Title: CELE_F48C1.6 (OCIA domain-containing protein) in Caenorhabditis elegans

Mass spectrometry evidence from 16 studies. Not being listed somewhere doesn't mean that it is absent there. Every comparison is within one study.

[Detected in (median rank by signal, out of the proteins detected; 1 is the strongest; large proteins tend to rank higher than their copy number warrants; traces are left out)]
dauer larva — rank 1400 of 3100 (1 study)
whole organism — rank 1600 of 4000 (4 studies, 600 to 2200)
whole body — rank 1900 of 5100 (4 studies, 1500 to 2500)
gonad — rank 1500 of 2500 (1 study)
larva — rank 1700 of 3300 (1 study)
whole animal — rank 2300 of 5500 (2 studies, 2000 to 2700)
intestine — rank 1500 of 2200 (1 study)
young adult — rank 2800 of 5200 (2 studies, 2700 to 2900)

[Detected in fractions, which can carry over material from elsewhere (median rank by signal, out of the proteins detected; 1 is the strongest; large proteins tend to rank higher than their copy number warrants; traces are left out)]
whole animal, polysomes — rank 460 of 2900 (1 study)

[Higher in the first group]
adult day 10 vs adult day 1, in single whole adult Caenorhabditis elegans worms: 2.3× (n=10)